Dihydroorotase (pyrC) in Pseudomonas aeruginosa [P72170]

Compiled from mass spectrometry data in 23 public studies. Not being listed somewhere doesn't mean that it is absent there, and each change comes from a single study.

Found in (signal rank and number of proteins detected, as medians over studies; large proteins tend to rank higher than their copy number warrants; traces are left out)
  pellicle biofilm — rank 300 of 1800 (1 study)
  cultured cells (Pseudomonas aeruginosa with Pseudomonas phage WCHPA-P1) — rank 690 of 3400 (1 study)
  cultured cells — rank 620 of 2700 (19 studies, middle half 520 to 750)
  cultured cells (Pseudomonas aeruginosa with Pseudomonas phage phiKZ) — rank 960 of 3000 (2 studies, 720 to 1200)
  intracellular in epithelial cells (Pseudomonas aeruginosa with Homo sapiens) — rank 1200 of 4200 (1 study)

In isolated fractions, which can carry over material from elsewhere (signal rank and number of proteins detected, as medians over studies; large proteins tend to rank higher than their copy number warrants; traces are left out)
  cultured cells, culture medium — rank 86 of 350 (1 study)
  cultured cells, soluble fraction — rank 540 of 2200 (1 study)

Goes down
  carbenicillin (4 h) vs untreated 4 h control, in Pseudomonas aeruginosa clinical isolate LESB58 grown in cation-adjusted Mueller-Hinton broth: 1.7x (n=4)
  3 h vs 1 h of growth, in Pseudomonas aeruginosa PA14 liquid cultures: 2x (n=4)
  6 h vs 1 h of growth, in Pseudomonas aeruginosa PA14 liquid cultures: 2.5x (n=4)
  10 h vs 1 h of growth, in Pseudomonas aeruginosa PA14 liquid cultures: 2.7x (n=4)